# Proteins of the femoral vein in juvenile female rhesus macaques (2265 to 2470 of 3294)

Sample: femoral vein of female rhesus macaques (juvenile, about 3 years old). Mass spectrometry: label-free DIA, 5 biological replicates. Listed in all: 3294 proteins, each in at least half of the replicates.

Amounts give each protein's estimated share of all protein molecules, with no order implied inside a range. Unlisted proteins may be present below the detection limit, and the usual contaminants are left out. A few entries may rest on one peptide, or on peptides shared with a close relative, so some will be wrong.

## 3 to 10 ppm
A0A1D5Q3A7; A0A1D5Q3T2; A0A1D5Q4F5; A0A1D5Q4K9; A0A1D5Q612; A0A1D5Q742; A0A1D5QB71; A0A1D5QB80; A0A1D5QDE4; A0A1D5QEF1; A0A1D5QEH5; A0A1D5QFW7; A0A1D5QIE6; A0A1D5QJX1; A0A1D5QKS3; A0A1D5QN08; A0A1D5QNQ0; A0A1D5QRK1; A0A1D5QSQ9; A0A1D5QXI6.
A0A1D5R0S2; A0A1D5R1C2; A0A1D5R214; A0A1D5R4E3; A0A1D5R913; A0A1D5RAQ9; A0A1D5REI4; A0A1D5RG25; A0A1D5RGV4; A0A1D5RIA2; A0A1D5RJA3; A0A1D5RL09; Medium-chain acyl-CoA ligase ACSF2, mitochondrial (ACSF2); Acetyl-coenzyme A synthetase (ACSS1); Actin-related protein 10 (ACTR10); Protein argonaute-2 (AGO2); ARVCF delta catenin family member (ARVCF); B6CJX9; BAG family molecular chaperone regulator 2 (BAG2); Protein C10 (C11H12orf57).
Carbamoyl-phosphate synthetase 2, aspartate transcarbamylase, and dihydroorotase (CAD); Cysteine--tRNA ligase, cytoplasmic (CARS1); Cell cycle and apoptosis regulator 2 (CCAR2); Coiled-coil domain-containing protein 22 (CCDC22); Coiled-coil domain containing 50 (CCDC50); Monocyte differentiation antigen CD14 (CD14); CD34 molecule (CD34); Charged multivesicular body protein 2A (CHMP2A); Transmembrane 9 superfamily member 1 (CHMP4A); C-Maf-inducing protein (CMIP); Bifunctional coenzyme A synthase (COASY); COP9 signalosome complex subunit 5 (COPS5); COP9 signalosome complex subunit 7a (COPS7A); Coronin (CORO7); Carboxypeptidase N catalytic chain (CPN1); Cartilage acidic protein 1 (CRTAC1); C-terminal-binding protein 1 (CTBP1); C-terminal-binding protein 2 (CTBP2); Catenin beta-1 (CTNNB1); Cathepsin Z (CTSZ).
NADPH oxidase 2 (CYBB); Dynactin subunit 4 (DCTN4); diphthine methyl ester synthase (DPH5); Serine/arginine-rich splicing factor 10 (EGK_00378); Double-stranded RNA-binding protein Staufen homolog 1 (EGK_02313); Tubulin--tyrosine ligase-like protein 12 SET-like domain-containing protein (EGK_03126); CAP-Gly domain-containing protein (EGK_04303); Dr1-associated corepressor (EGK_05989); Osteomodulin (EGK_07904); procollagen galactosyltransferase (EGK_10308); Delta(3,5)-Delta(2,4)-dienoyl-CoA isomerase, mitochondrial (EGK_10578); Tyrosine-protein phosphatase non-receptor type 23 (EGK_11689); E3 ubiquitin-protein ligase CHIP (EGK_12303); Copine-2 (EGK_12814); AP-1 complex subunit gamma (EGK_12965); Zinc finger CCCH-type antiviral protein 1 (EGK_14184); DNA-dependent protein kinase catalytic subunit (EGK_18912); Endoglin (ENG); EGF domain-specific O-linked N-acetylglucosamine transferase (EOGT); Epsin 1 (EPN1).
Epsin 2 (EPN2); Aminopeptidase (ERAP1); Exocyst complex component 7 (EXOC7); F6PU89; F6R5H2; F6SPJ4; F6URJ9; F6X9Y3; F6XLX1; F7EVM9; F7FA40; F7GG28; F7GME2; Adenylate kinase active site lid domain-containing protein (F7GWL3); F7H5B5; IgG receptor FcRn large subunit p51 (FCGRT); Ficolin 3 (FCN3); Ferrochelatase (FECH); peptidylprolyl isomerase (FKBP5); Formin binding protein 1 (FNBP1).
GTPase-activating protein and VPS9 domain-containing protein 1 (GAPVD1); Glycine--tRNA ligase (GARS1); Interferon-induced guanylate-binding protein 1 (GBP1); Progranulin (GRN); G1 to S phase transition 1 (GSPT1); Heme-binding protein 2 (HEBP2); Histidine triad nucleotide binding protein 2 (HINT2); Porphobilinogen deaminase (HMBS); Interleukin enhancer binding factor 3 (ILF3); Integrin alpha-2 (ITGA2); Kinesin family member 13B (KIF13B); Phosphatidylcholine-sterol acyltransferase (LCAT); Ficolin 2 (LOC100427524); Peptidase S1 domain-containing protein (LOC722431); Leucine-rich repeat-containing protein 40 (LRRC40); Leucine-rich repeat-containing protein 57 (LRRC57); LRR binding FLII interacting protein 1 (LRRFIP1); MAM domain-containing protein 2 (MAMDC2); Microtubule-associated protein 1S (MAP1S); mitogen-activated protein kinase kinase (MAP2K3).
Methionine adenosyltransferase 2 subunit beta (MAT2B); Protein MEMO1 (MEMO1); Large ribosomal subunit protein mL46 (MRPL46); Mitochondrial fission regulator (MTFR1L); Myosin IF (MYO1F); Nicotinate phosphoribosyltransferase (NAPRT); Nicastrin (NCSTN); NADH dehydrogenase [ubiquinone] 1 alpha subcomplex subunit 11 (NDUFA11); NADH dehydrogenase [ubiquinone] iron-sulfur protein 5 (NDUFS5); NmrA-like family domain-containing protein 1 (NMRAL1); N-acetylneuraminate lyase (NPL); Nuclear pore complex protein Nup93 (NUP93); Peptidyl arginine deiminase 4 (PADI4); PALM2 and AKAP2 fusion (PALM2AKAP2); Peptidylglycine alpha-amidating monooxygenase (PAM); Phenazine biosynthesis-like domain-containing protein (PBLD); ethanolamine-phosphate cytidylyltransferase (PCYT2); Pyridoxal-dependent decarboxylase domain-containing protein 1 (PDXDC1); Prefoldin subunit 4 (PFDN4); Phosphatidylinositol 4-kinase alpha (PI4KA).
Phosphatidylinositol transfer protein beta isoform (PITPNB); Phospholipase B-like (PLBD1); Plexin domain containing 2 (PLXDC2); Plexin-B2 (PLXNB2); Protein PML (PML); Phosphopantothenate--cysteine ligase (PPCS); Peptidyl-prolyl cis-trans isomerase (PPIC); Protein phosphatase 1 regulatory inhibitor subunit 2 (PPP1R2); Serine/threonine-protein phosphatase (PPP5C); Palmitoyl-protein thioesterase 1 (PPT1); Protein kinase C (PRKCB); cGMP-dependent protein kinase (PRKG1); Vimentin (PRPH); Peroxiredoxin-like 2A (PRXL2A); 26S proteasome non-ATPase regulatory subunit 12 (PSMD12); Ras-related protein Rab-23 (RAB23); Regulator of G protein signaling 6 (RGS6); Aminopeptidase B (RNPEP); Protein S100 (S100A8); S100 calcium binding protein P (S100P).
Scaffold attachment factor B2 (SAFB2); Spliceosome associated factor 3, U4/U6 recycling protein (SART3); Spermidine/spermine N1-acetyltransferase family member 2 (SAT2); Protein transport protein Sec61 subunit beta (SEC61B); Splicing factor 3A subunit 3 (SF3A3); Sidoreflexin (SFXN1); Serine hydroxymethyltransferase (SHMT2); Na(+)/H(+) exchange regulatory cofactor NHE-RF2 isoform a (SLC9A3R2); Small nuclear ribonucleoprotein polypeptide A' (SNRPA1); C-Jun-amino-terminal kinase-interacting protein 4 (SPAG9); Signal recognition particle receptor subunit beta (SRPRB); Soluble scavenger receptor cysteine-rich domain-containing protein SSC5D (SSC5D); Striatin (STRN); Syntaxin-binding protein 1 (STXBP1); Sad1 and UNC84 domain containing 1 (SUN1); Synaptotagmin-like protein 2 (SYTL2); Transportin-3 (TNPO3); Mitochondrial import receptor subunit TOM70 (TOMM70); Tumor protein p53-inducible protein 11 (TP53I11); E3 ubiquitin-protein ligase TRIM47 (TRIM47).
Ubiquitin carboxyl-terminal hydrolase 47 (USP47); Vacuolar protein sorting-associated protein 28 homolog (VPS28); Actin nucleation-promoting factor WAS (WAS); WW domain binding protein 2 (WBP2); WD repeat-containing protein 44 (WDR44).

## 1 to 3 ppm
A0A1D5QQR2; A0A1D5QVR9; A0A1D5R5E3; Broad substrate specificity ATP-binding cassette transporter ABCG2 (ABCG2); D-beta-hydroxybutyrate dehydrogenase, mitochondrial (BDH1); 116 kDa U5 small nuclear ribonucleoprotein component (EFTUD2); HBS1-like protein (EGK_15326); Transcription elongation factor (EGK_18954); F6SWQ5; F7DMV3; F7H5T4; Integrin subunit alpha 3 (ITGA3); Importin subunit alpha (KPNA3).
Methylated-DNA--protein-cysteine methyltransferase (MGMT); [F-actin]-monooxygenase MICAL1 (MICAL1); Osteoclast-stimulating factor 1 (OSTF1); Pre-B-cell leukemia transcription factor-interacting protein 1 (PBXIP1); Shroom family member 2 (SHROOM2); Acyl-coenzyme A thioesterase THEM4 (THEM4); E2 ubiquitin-conjugating enzyme (UBE2R2); Vesicle-associated membrane protein 7 (VAMP7).